# TUBB6 Tubulin beta chain in Equus caballus

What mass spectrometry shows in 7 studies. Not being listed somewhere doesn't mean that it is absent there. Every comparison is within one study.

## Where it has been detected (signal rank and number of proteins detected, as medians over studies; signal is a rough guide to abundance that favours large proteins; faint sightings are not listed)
- myofibroblasts | rank 230 of 3200 (1 study)
- common digital extensor tendon | rank 680 of 3800 (1 study)
- deep digital flexor tendon | rank 890 of 3900 (1 study)
- superficial digital flexor tendon | rank 980 of 4600 (1 study)
- articular cartilage | rank 1100 of 3000 (1 study)
- right atrium | rank 1300 of 3900 (2 studies, 1100 to 1400)
- endometrium | rank 1000 of 2000 (1 study)
- right ventricle | rank 1700 of 4600 (1 study)
- left ventricle | rank 1600 of 3600 (2 studies, 1500 to 1700)
- left atrium | rank 1700 of 3100 (3 studies, 1400 to 2000)